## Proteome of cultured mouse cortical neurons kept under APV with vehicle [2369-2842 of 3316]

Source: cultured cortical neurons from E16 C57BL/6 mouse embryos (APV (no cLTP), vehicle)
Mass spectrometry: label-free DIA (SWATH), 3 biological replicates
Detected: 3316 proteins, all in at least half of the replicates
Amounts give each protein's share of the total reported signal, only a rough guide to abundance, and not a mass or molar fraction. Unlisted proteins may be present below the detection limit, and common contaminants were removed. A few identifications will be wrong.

| gene name | abundance (ppm) | detected in |
| --- | --- | --- |
| Sorcs2 | 60 | 3/3 |
| Arhgef12 | 60 | 3/3 |
| Rangap1 | 60 | 3/3 |
| P83891 | 60 | 2/3 |
| Aarsd1 | 60 | 3/3 |
| Lrrc40 | 60 | 3/3 |
| Ube2z | 60 | 3/3 |
| Trnt1 | 59 | 3/3 |
| Glyr1 | 59 | 3/3 |
| Rabgef1 | 59 | 3/3 |
| Dock7 | 59 | 3/3 |
| Acot11 | 59 | 3/3 |
| Erlin1 | 59 | 3/3 |
| Sh2b1 | 59 | 3/3 |
| Dcc | 59 | 3/3 |
| Yipf4 | 59 | 2/3 |
| Trappc13 | 59 | 3/3 |
| Smarca2 | 59 | 3/3 |
| Uba3 | 59 | 3/3 |
| Ociad1 | 59 | 3/3 |
| Vps37b | 58 | 3/3 |
| Gripap1 | 58 | 3/3 |
| Acot13 | 58 | 3/3 |
| Zswim8 | 58 | 3/3 |
| Mtnd1 | 58 | 3/3 |
| Tbcd | 58 | 3/3 |
| Pdxdc1 | 58 | 3/3 |
| Armc10 | 58 | 3/3 |
| Pex19 | 58 | 3/3 |
| Pithd1 | 58 | 3/3 |
| Apip | 58 | 3/3 |
| Btf3 | 58 | 3/3 |
| Vwa5a | 58 | 3/3 |
| Dhodh | 58 | 3/3 |
| Ildr2 | 58 | 3/3 |
| Cirbp | 58 | 3/3 |
| Rmdn1 | 58 | 3/3 |
| Larp4b | 57 | 3/3 |
| Nup210 | 57 | 3/3 |
| Kifbp | 57 | 3/3 |
| Wdr18 | 57 | 3/3 |
| Slc44a2 | 57 | 3/3 |
| Nudt4 | 57 | 3/3 |
| Srprb | 57 | 3/3 |
| Ctsl | 57 | 3/3 |
| Tmed4 | 57 | 3/3 |
| Elavl4 | 57 | 3/3 |
| Chp1 | 57 | 3/3 |
| Dnajc19 | 57 | 3/3 |
| Exoc6b | 57 | 3/3 |
| Pdcd10 | 57 | 3/3 |
| Slit1 | 57 | 3/3 |
| Mark1 | 57 | 3/3 |
| Grn | 57 | 3/3 |
| Aldh4a1 | 57 | 3/3 |
| Dst | 57 | 3/3 |
| R3hdm2 | 57 | 3/3 |
| Ring1/Rnf2 | 56 | 3/3 |
| Pmvk | 56 | 3/3 |
| Zyg11b | 56 | 3/3 |
| Comtd1 | 56 | 3/3 |
| Pym1 | 56 | 3/3 |
| Efr3b | 56 | 3/3 |
| Cog5 | 56 | 3/3 |
| Dcun1d1 | 56 | 3/3 |
| Arhgap21 | 56 | 3/3 |
| Rdh11 | 56 | 3/3 |
| Dazap1 | 56 | 3/3 |
| Pycr2 | 56 | 3/3 |
| Psmg1 | 56 | 3/3 |
| Mccc1 | 56 | 3/3 |
| Hsdl1 | 56 | 3/3 |
| Atg9a | 56 | 3/3 |
| Elavl2 | 56 | 3/3 |
| Hecw2 | 56 | 3/3 |
| Tm9sf3 | 56 | 3/3 |
| Ptk2 | 56 | 3/3 |
| Prpf40a | 55 | 3/3 |
| Akap12 | 55 | 3/3 |
| Hmgb2 | 55 | 3/3 |
| Sgpl1 | 55 | 3/3 |
| Osbpl11 | 55 | 3/3 |
| Rnh1 | 55 | 3/3 |
| Atp6v1g1 | 55 | 3/3 |
| Uap1l1 | 55 | 3/3 |
| Mrpl4 | 55 | 3/3 |
| Pcyt1a | 55 | 3/3 |
| Rwdd1 | 55 | 3/3 |
| Vps11 | 55 | 3/3 |
| Tsc1 | 55 | 2/3 |
| Efl1 | 55 | 3/3 |
| Zwint | 55 | 3/3 |
| Rasgrp2 | 55 | 3/3 |
| Gsn | 55 | 3/3 |
| Tnks1bp1 | 55 | 3/3 |
| Snph | 55 | 3/3 |
| Acss2 | 55 | 3/3 |
| Ufl1 | 55 | 3/3 |
| Naa50 | 55 | 3/3 |
| Mdp1 | 55 | 3/3 |
| Magi2 | 55 | 3/3 |
| Syt7 | 55 | 3/3 |
| Necab1 | 55 | 3/3 |
| Arxes1/Arxes2 | 54 | 3/3 |
| Krt19/Krt17 | 54 | 2/3 |
| Syt12 | 54 | 3/3 |
| Cenpv | 54 | 3/3 |
| Eif2b5 | 54 | 3/3 |
| Pigs | 54 | 3/3 |
| Pomgnt2 | 54 | 3/3 |
| Shtn1 | 54 | 3/3 |
| Vps16 | 54 | 3/3 |
| Trim46 | 54 | 3/3 |
| Nup133 | 54 | 3/3 |
| Trappc8 | 54 | 3/3 |
| Cpt1c | 54 | 3/3 |
| Mcm7 | 54 | 3/3 |
| Fry | 54 | 3/3 |
| Katnal1 | 54 | 3/3 |
| Rbm8a | 54 | 3/3 |
| Nit2 | 54 | 3/3 |
| Epha4 | 54 | 3/3 |
| Zfr | 53 | 3/3 |
| Mrps30 | 53 | 3/3 |
| Nlgn2 | 53 | 3/3 |
| Fkbp10 | 53 | 3/3 |
| Aplp2 | 53 | 3/3 |
| Arhgap32 | 53 | 3/3 |
| Xpo5 | 53 | 3/3 |
| Reep1 | 53 | 3/3 |
| Mrpl15 | 53 | 3/3 |
| Kcna1/Kcna3/Kcna2 | 53 | 3/3 |
| Adam22 | 53 | 3/3 |
| Mtap | 53 | 3/3 |
| Emd | 53 | 3/3 |
| Serpinb6 | 53 | 3/3 |
| Rab8a | 53 | 3/3 |
| Gmpr | 53 | 3/3 |
| Dnajb5 | 53 | 3/3 |
| Mmut | 53 | 3/3 |
| Slc12a9 | 53 | 3/3 |
| Spon1 | 53 | 3/3 |
| Chid1 | 53 | 3/3 |
| Hid1 | 52 | 2/3 |
| Agps | 52 | 3/3 |
| Cplx1 | 52 | 3/3 |
| Vps37c | 52 | 3/3 |
| Pde12 | 52 | 3/3 |
| Enah | 52 | 3/3 |
| Gabrg2 | 52 | 3/3 |
| Abhd4 | 52 | 3/3 |
| Sema7a | 52 | 3/3 |
| Trmt112 | 52 | 3/3 |
| Tbcb | 52 | 3/3 |
| Tmem178b | 52 | 3/3 |
| Appl1 | 52 | 3/3 |
| Abhd10 | 52 | 3/3 |
| Nup50 | 52 | 3/3 |
| Tbce | 52 | 3/3 |
| Pdk3 | 52 | 3/3 |
| Cd9 | 52 | 3/3 |
| Iglon5 | 52 | 3/3 |
| Plcl2 | 52 | 3/3 |
| Ddx23 | 52 | 2/3 |
| Me3 | 52 | 3/3 |
| Mterf3 | 52 | 3/3 |
| Cox6a1 | 52 | 3/3 |
| Chchd6 | 52 | 3/3 |
| Timm29 | 52 | 3/3 |
| Gcdh | 52 | 3/3 |
| Dpp7 | 51 | 3/3 |
| Lamp1 | 51 | 3/3 |
| Cpne7 | 51 | 3/3 |
| Npl | 51 | 3/3 |
| Mbd3 | 51 | 3/3 |
| Clcn6 | 51 | 3/3 |
| Anapc1 | 51 | 3/3 |
| Plcd1 | 51 | 3/3 |
| Sestd1 | 51 | 3/3 |
| Slc25a46 | 51 | 3/3 |
| Rptor | 51 | 3/3 |
| Syt11 | 51 | 3/3 |
| Crtc1 | 51 | 3/3 |
| Mrpl45 | 51 | 3/3 |
| Bloc1s1 | 51 | 3/3 |
| Scn2a | 51 | 3/3 |
| Prex1 | 51 | 3/3 |
| Fsd1l | 51 | 3/3 |
| Slc22a17 | 51 | 2/3 |
| Pik3c3 | 50 | 3/3 |
| Pitpnb | 50 | 3/3 |
| Prmt8 | 50 | 3/3 |
| Rdh14 | 50 | 3/3 |
| Ado | 50 | 3/3 |
| Oscp1 | 50 | 3/3 |
| Lztfl1 | 50 | 3/3 |
| Tprg1l | 50 | 3/3 |
| Slc25a51 | 50 | 3/3 |
| Trip12 | 50 | 3/3 |
| Vps50 | 50 | 3/3 |
| Gnal | 50 | 3/3 |
| Mark2 | 50 | 3/3 |
| Naa35 | 50 | 3/3 |
| Apool | 50 | 3/3 |
| Clvs2 | 50 | 3/3 |
| Lclat1 | 50 | 3/3 |
| Dnajc2 | 50 | 3/3 |
| Shoc2 | 50 | 3/3 |
| Smarce1 | 50 | 3/3 |
| Usp47 | 49 | 3/3 |
| Myl6b | 49 | 3/3 |
| Srrm2 | 49 | 3/3 |
| Habp4 | 49 | 3/3 |
| Stx16 | 49 | 3/3 |
| Tmem163 | 49 | 3/3 |
| Sqstm1 | 49 | 3/3 |
| Cacna1e | 49 | 3/3 |
| Eif2b4 | 49 | 3/3 |
| Trappc4 | 49 | 3/3 |
| Pelp1 | 49 | 3/3 |
| Usp24 | 49 | 3/3 |
| Vps36 | 49 | 3/3 |
| Mllt11 | 49 | 3/3 |
| Adar | 49 | 3/3 |
| Ranbp2 | 49 | 3/3 |
| Tpr | 49 | 3/3 |
| Man2b2 | 49 | 3/3 |
| Gpc6 | 48 | 3/3 |
| Kcnab2 | 48 | 3/3 |
| Pakap | 48 | 3/3 |
| Pmpcb | 48 | 3/3 |
| Naa25 | 48 | 3/3 |
| Gamt | 48 | 3/3 |
| Iqsec3 | 48 | 3/3 |
| Nptx1 | 48 | 2/3 |
| Mrpl55 | 48 | 3/3 |
| Mrpl23 | 48 | 3/3 |
| Hspa13 | 48 | 3/3 |
| Gfod1 | 48 | 3/3 |
| Nup93 | 48 | 3/3 |
| Chchd2 | 48 | 3/3 |
| Ablim2 | 48 | 3/3 |
| Tsc22d1 | 48 | 3/3 |
| Cx3cl1 | 48 | 3/3 |
| Mrpl10 | 48 | 3/3 |
| Slc25a10 | 48 | 3/3 |
| Brinp1 | 48 | 3/3 |
| Hdac4 | 47 | 3/3 |
| Washc4 | 47 | 2/3 |
| Hk2 | 47 | 3/3 |
| Slc7a14 | 47 | 3/3 |
| Dnajb1 | 47 | 3/3 |
| Hsd17b11 | 47 | 3/3 |
| Washc5 | 47 | 3/3 |
| Wrnip1 | 47 | 3/3 |
| Parp1 | 47 | 3/3 |
| Gcat | 47 | 3/3 |
| Grm5 | 47 | 3/3 |
| Sphkap | 47 | 3/3 |
| Supt16h | 47 | 3/3 |
| Inpp5a | 47 | 3/3 |
| Tprkb | 47 | 3/3 |
| Cdip1 | 47 | 3/3 |
| Ube4a | 47 | 3/3 |
| Lmtk3 | 47 | 3/3 |
| Eml4 | 47 | 3/3 |
| Sord | 47 | 3/3 |
| Mob1b/Mob1a | 47 | 3/3 |
| Hnrnph3 | 47 | 3/3 |
| Rnf126 | 47 | 3/3 |
| Hs1bp3 | 47 | 3/3 |
| Nudt2 | 47 | 3/3 |
| Slc30a3 | 47 | 3/3 |
| Mrps34 | 46 | 3/3 |
| Mest | 46 | 3/3 |
| Ppm1g | 46 | 3/3 |
| Tmem132a | 46 | 3/3 |
| Map7d2 | 46 | 3/3 |
| Xrn2 | 46 | 3/3 |
| Srrm1 | 46 | 3/3 |
| Gtpbp1 | 46 | 3/3 |
| Fnbp1l | 46 | 3/3 |
| Carm1 | 46 | 3/3 |
| Akap5 | 46 | 3/3 |
| Fnbp1 | 46 | 3/3 |
| Ubqln4 | 46 | 3/3 |
| Cdc42ep4 | 46 | 3/3 |
| Ate1 | 46 | 3/3 |
| Fam114a2 | 46 | 3/3 |
| Robo2 | 46 | 3/3 |
| Adam23 | 46 | 3/3 |
| Nckipsd | 46 | 2/3 |
| Slc4a7 | 46 | 3/3 |
| Mrps31 | 46 | 3/3 |
| Rasa1 | 46 | 3/3 |
| Cdk16 | 45 | 3/3 |
| Tbcel | 45 | 3/3 |
| Cpsf3 | 45 | 3/3 |
| Ccdc177 | 45 | 3/3 |
| Lrrc4b | 45 | 3/3 |
| Elp4 | 45 | 3/3 |
| Macrod1 | 45 | 3/3 |
| Enpp5 | 45 | 3/3 |
| Syn3 | 45 | 3/3 |
| Rap1gap2 | 45 | 3/3 |
| Srrt | 45 | 3/3 |
| Ubxn7 | 45 | 3/3 |
| Rapgef1 | 45 | 3/3 |
| Arsa | 45 | 3/3 |
| Sec61b | 45 | 3/3 |
| Arhgap44 | 45 | 3/3 |
| Mrpl47 | 45 | 2/3 |
| Ubl7 | 45 | 2/3 |
| Gspt2 | 45 | 3/3 |
| Slc25a20 | 45 | 3/3 |
| Cluh | 45 | 3/3 |
| Bag5 | 45 | 3/3 |
| Pdzd8 | 45 | 3/3 |
| Vps33b | 45 | 3/3 |
| Birc6 | 44 | 3/3 |
| Plppr3 | 44 | 3/3 |
| Ctbp2 | 44 | 3/3 |
| Arfip2 | 44 | 3/3 |
| Bcas2 | 44 | 3/3 |
| Hebp1 | 44 | 3/3 |
| Mgll | 44 | 3/3 |
| Kgd4 | 44 | 3/3 |
| Ptprn2 | 44 | 3/3 |
| Tceal5 | 44 | 3/3 |
| Vps33a | 44 | 3/3 |
| Cep170b | 44 | 3/3 |
| Ybx1 | 44 | 3/3 |
| Fahd2a | 44 | 3/3 |
| Snrpa | 44 | 3/3 |
| Atrn | 44 | 3/3 |
| Ptcd3 | 44 | 3/3 |
| Cd44 | 44 | 3/3 |
| Gfus | 43 | 3/3 |
| Smarcb1 | 43 | 3/3 |
| Hccs | 43 | 3/3 |
| Ube4b | 43 | 3/3 |
| Isoc2a | 43 | 3/3 |
| Gpd1 | 43 | 3/3 |
| Rbm14 | 43 | 3/3 |
| Ankmy2 | 43 | 3/3 |
| Shank3 | 43 | 3/3 |
| Kcnip1 | 43 | 3/3 |
| Epha5 | 43 | 3/3 |
| Itga6 | 43 | 3/3 |
| Ubp1 | 43 | 3/3 |
| Shroom2 | 43 | 3/3 |
| Ubtd2 | 43 | 3/3 |
| Tbrg4 | 43 | 3/3 |
| Usp15 | 43 | 3/3 |
| Chchd3 | 43 | 3/3 |
| Slc30a1 | 43 | 3/3 |
| Gmds | 43 | 2/3 |
| Htra2 | 43 | 2/3 |
| Snap29 | 43 | 3/3 |
| Pik3r1 | 43 | 3/3 |
| Ppp6r3 | 43 | 3/3 |
| Tsfm | 43 | 3/3 |
| Mrpl19 | 43 | 3/3 |
| Lpcat4 | 42 | 3/3 |
| Ssbp1 | 42 | 3/3 |
| Ppp1r1b | 42 | 3/3 |
| Srp14 | 42 | 3/3 |
| Cpox | 42 | 3/3 |
| Nwd2 | 42 | 3/3 |
| Ptgr3 | 42 | 3/3 |
| Gstz1 | 42 | 3/3 |
| Tjp1 | 42 | 3/3 |
| Ankrd17 | 42 | 3/3 |
| Osbpl9 | 42 | 3/3 |
| Poglut1 | 42 | 3/3 |
| Dap3 | 42 | 3/3 |
| Iqsec2 | 42 | 3/3 |
| Tenm4 | 42 | 3/3 |
| Shisa4 | 42 | 2/3 |
| Cyp4a10 | 42 | 3/3 |
| Ripor1 | 42 | 3/3 |
| Usp10 | 42 | 2/3 |
| Chl1 | 42 | 3/3 |
| Sgtb | 41 | 3/3 |
| Chn2 | 41 | 3/3 |
| Snf8 | 41 | 3/3 |
| Rgs7bp | 41 | 3/3 |
| Elmod1 | 41 | 3/3 |
| Rap2c | 41 | 3/3 |
| Lonp2 | 41 | 3/3 |
| Sgsm1 | 41 | 3/3 |
| Usp19 | 41 | 3/3 |
| Cacng8 | 41 | 3/3 |
| Tagln | 41 | 2/3 |
| Dus3l | 41 | 3/3 |
| Gnpda2 | 41 | 3/3 |
| Dars2 | 41 | 2/3 |
| Arfgef2 | 41 | 2/3 |
| Mrpl58 | 41 | 3/3 |
| Bcap31 | 41 | 3/3 |
| Apba1 | 41 | 3/3 |
| Ephx2 | 41 | 3/3 |
| Far1 | 41 | 3/3 |
| Stard3nl | 41 | 2/3 |
| Cpq | 41 | 2/3 |
| Tmem43 | 41 | 3/3 |
| Cracd | 41 | 3/3 |
| Mta2 | 41 | 3/3 |
| Ppp6r1 | 41 | 3/3 |
| Mars2 | 41 | 3/3 |
| Efnb3 | 40 | 3/3 |
| Eif1ax | 40 | 3/3 |
| Camsap2 | 40 | 3/3 |
| Nrbp1 | 40 | 3/3 |
| Sec63 | 40 | 3/3 |
| Avl9 | 40 | 3/3 |
| Vldlr | 40 | 3/3 |
| Tp53bp1 | 40 | 3/3 |
| Smarca5 | 40 | 3/3 |
| Ecsit | 40 | 3/3 |
| Celf3 | 40 | 3/3 |
| Ctsa | 40 | 3/3 |
| Gnai3 | 39 | 3/3 |
| Pi4k2a | 39 | 3/3 |
| Echdc1 | 39 | 3/3 |
| Pla2g15 | 39 | 3/3 |
| Derl1 | 39 | 2/3 |
| Tkfc | 39 | 3/3 |
| Tomm20 | 39 | 3/3 |
| Carmil1 | 39 | 3/3 |
| Ralgps1 | 39 | 3/3 |
| Tmem68 | 39 | 3/3 |
| Wnk1/Wnk2 | 39 | 3/3 |
| Camsap1 | 39 | 3/3 |
| Chmp1a | 39 | 2/3 |
| Cpt1a | 39 | 2/3 |
| Ndufaf2 | 39 | 3/3 |
| Galc | 39 | 3/3 |
| Irf2 | 39 | 3/3 |
| Trappc2l | 39 | 3/3 |
| Dgkh | 38 | 3/3 |
| Mios | 38 | 3/3 |
| Gpt2 | 38 | 3/3 |
| Nxf1 | 38 | 3/3 |
| Impact | 38 | 3/3 |
| Pofut2 | 38 | 3/3 |
| Cbr3 | 38 | 3/3 |
| Man2a2 | 38 | 2/3 |
| Rabac1 | 38 | 2/3 |
| Slc1a1 | 38 | 3/3 |
| Blvrb | 38 | 3/3 |
| Ncbp1 | 38 | 3/3 |
| Glcci1 | 38 | 2/3 |
| Lmbrd2 | 38 | 3/3 |
| Itm2b | 38 | 3/3 |
| Pcyt1b | 38 | 2/3 |
| Celsr2 | 38 | 3/3 |
| Cetn2 | 38 | 3/3 |
| Pabpc2 | 38 | 3/3 |
| Pnpo | 38 | 3/3 |
| Brox | 38 | 3/3 |
| Rapgef5 | 38 | 2/3 |
| Itpr1 | 37 | 3/3 |
| Apba2 | 37 | 3/3 |
| Ago2 | 37 | 2/3 |
| Mtmr1 | 37 | 3/3 |
| Mprip | 37 | 3/3 |
| Gabra3 | 37 | 3/3 |
| Ptma | 37 | 3/3 |
| Cryl1 | 37 | 2/3 |
| Lactb | 37 | 3/3 |
| Nptx2 | 37 | 3/3 |
| Fdx2 | 37 | 3/3 |
| Mink1 | 37 | 3/3 |